# PANK2 (Pantothenate kinase 2) in Arabidopsis thaliana

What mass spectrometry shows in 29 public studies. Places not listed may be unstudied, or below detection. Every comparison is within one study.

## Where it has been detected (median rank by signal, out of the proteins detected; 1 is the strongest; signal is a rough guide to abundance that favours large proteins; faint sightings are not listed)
leaf epidermis  #1100 of 3700 (1 study)
leaf epidermis (Arabidopsis thaliana with Fusarium graminearum)  #1300 of 3600 (1 study)
leaf  #2100 of 3800 (2 studies, 1700 to 2400)
seed  #3100 of 7800 (1 study)
root  #2400 of 4800 (5 studies, 1900 to 3000)
seedling  #2500 of 5000 (11 studies, middle half 2100 to 3000)
rosette  #2400 of 4600 (2 studies)
whole plant  #2500 of 4800 (4 studies, 2100 to 6000)
shoot  #2900 of 6000 (3 studies, 2500 to 3200)
cell suspension culture  #2700 of 4800 (1 study)

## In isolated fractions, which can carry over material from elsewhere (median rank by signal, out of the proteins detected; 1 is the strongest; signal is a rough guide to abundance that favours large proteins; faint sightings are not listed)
cell suspension culture, soluble fraction  #1700 of 6000 (1 study)

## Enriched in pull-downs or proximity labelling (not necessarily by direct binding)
nuclear TurboID-YFP-NLS vs wild type, both with 50 µM biotin for 3 h [streptavidin pull-downs from 5-day-old Arabidopsis thaliana seedlings]: 2.6× (n=3)
PNET1-TurboID pull-down vs wild type [streptavidin pull-downs of biotinylated proteins from 4-day-old Arabidopsis thaliana seedlings]: quantified only in PNET1-TurboID (n=2)